## fkb-4 (Peptidylprolyl isomerase) in Caenorhabditis elegans [Q23338]

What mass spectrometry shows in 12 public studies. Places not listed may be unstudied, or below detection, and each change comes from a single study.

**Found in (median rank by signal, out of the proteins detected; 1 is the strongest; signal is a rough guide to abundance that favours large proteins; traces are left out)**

* larva: no. 1100 of 3300 (1 study)
* whole animal: no. 1400 of 5000 (3 studies, 960 to 2500)
* whole body: no. 1900 of 5100 (3 studies, 1700 to 2800)
* whole organism: no. 1900 of 4500 (3 studies, 1700 to 2100)
* dauer larva: no. 1700 of 3100 (1 study)
* young adult: no. 2500 of 5200 (2 studies, 2000 to 3100)

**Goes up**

* L3 larvae (exiting dauer) vs dauer larvae — whole daf-2(e1370) mutant Caenorhabditis elegans larvae — 3.9-fold (n=3)

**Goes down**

* daf-2(e1370) vs wild type, both at day 15 of adulthood — whole adult C. elegans worms — 5.5-fold (n=4)
* cisplatin (300 ug/ml, 6 h) vs untreated — 1-day-old adult Caenorhabditis elegans wild-type worms — 1.5-fold (n=4)
* cisplatin (300 ug/ml, 6 h) vs untreated, in sek-1 mutants — 1-day-old adult Caenorhabditis elegans sek-1 mutant worms — 1.8-fold (n=4)